Title: Small molecules identified in the NIST SRM 1950 human blood reference material by C18 LC-MS/MS

NIST SRM 1950 is a certified reference material pooled from the blood of many adult donors. It is certified as plasma, although this study calls it serum. Here it was extracted with 80% ethanol and analysed by reversed-phase UHPLC-tandem mass spectrometry on five different C18 columns to compare how columns affect what is detected. Compounds were named by matching their fragment spectra to reference libraries.

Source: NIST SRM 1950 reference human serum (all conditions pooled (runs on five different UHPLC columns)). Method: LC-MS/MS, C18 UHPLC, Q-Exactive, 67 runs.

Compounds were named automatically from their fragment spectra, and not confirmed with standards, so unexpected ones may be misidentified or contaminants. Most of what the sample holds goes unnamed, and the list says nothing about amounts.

  Benzoylecgonine	identified in 52 of 67 runs
  Trazodone	identified in 47 of 67 runs
  Glutamine	identified in 44 of 67 runs
  Phenylacetylglutamine	identified in 43 of 67 runs
  Piperine	identified in 43 of 67 runs
  Uric acid	identified in 43 of 67 runs
  Arginine	identified in 40 of 67 runs
  Quetiapine	identified in 39 of 67 runs
  Methionine	identified in 35 of 67 runs
  Hypaphorine	identified in 34 of 67 runs
  Kynurenine	identified in 33 of 67 runs
  Quetiapine sulfoxide	identified in 33 of 67 runs
  Phenylalanyl-tryptophan	identified in 32 of 67 runs
  Glycoursodeoxycholic acid	identified in 24 of 67 runs
  Glycocholic acid	identified in 23 of 67 runs
  Indolelactic acid	identified in 23 of 67 runs
  Citalopram	identified in 19 of 67 runs
  Cortisol	identified in 19 of 67 runs
  Cholic acid	identified in 18 of 67 runs
  Pantothenic acid	identified in 18 of 67 runs
  Glu-Tyr	identified in 15 of 67 runs
  Ibuprofen carboxylic acid	identified in 13 of 67 runs
  Tyrosine	identified in 13 of 67 runs
  Phenylacetylcarnitine	identified in 11 of 67 runs
  N-Formylkynurenine	identified in 10 of 67 runs
  pyroGlu-Pro	identified in 10 of 67 runs
  Acetaminophen	identified in 8 of 67 runs
  Glycyl-phenylalanine	identified in 8 of 67 runs
  N1-Methyl-2-pyridone-5-carboxamide	identified in 8 of 67 runs
  N6-Threonylcarbamoyladenosine	identified in 8 of 67 runs
  Cocaine	identified in 7 of 67 runs
  gamma-Glutamylmethionine	identified in 6 of 67 runs
  Glutamic acid	identified in 6 of 67 runs
  Histidine	identified in 6 of 67 runs
  Gabapentin	identified in 5 of 67 runs
  Threohydrobupropion	identified in 4 of 67 runs

Because the material pools many people, it carries their medications and exposures: the cocaine metabolite benzoylecgonine, the antidepressant trazodone and the antipsychotic quetiapine with its sulfoxide metabolite are among the most consistently matched compounds, and the antidepressant citalopram is also found. Host metabolites such as glutamine, arginine, uric acid, kynurenine, cortisol and glycine-conjugated bile acids appear alongside microbial and dietary products like phenylacetylglutamine, piperine from pepper and hypaphorine. The runs are repeated analyses of one pooled material on different columns, not samples from separate individuals. These names rest on spectral library matches, so isomers, for example among bile acids, may not be told apart.